**Cytochrome c oxidase assembly protein COX19 (COX19) in Sus scrofa**

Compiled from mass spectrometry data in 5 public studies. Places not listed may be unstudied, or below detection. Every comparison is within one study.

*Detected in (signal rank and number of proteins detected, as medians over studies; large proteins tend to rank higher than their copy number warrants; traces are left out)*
* skeletal muscle — rank 1200 of 3000 (1 study)
* heart left ventricle — rank 1400 of 3500 (1 study)
* longissimus dorsi muscle — rank 2700 of 5100 (1 study)
* pancreas — rank 4200 of 6900 (1 study)
* pancreatic ductal organoids — rank 4600 of 8300 (1 study)